## TG 14:1_16:1_18:3

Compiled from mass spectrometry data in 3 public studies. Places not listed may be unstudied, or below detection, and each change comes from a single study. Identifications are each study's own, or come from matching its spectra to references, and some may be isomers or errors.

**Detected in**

• ear skin (Mus musculus): 1 study
• perigonadal white adipose tissue (Mus musculus): 1 study

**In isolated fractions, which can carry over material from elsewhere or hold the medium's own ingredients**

• skeletal muscle, mitochondria (Mus musculus): 1 study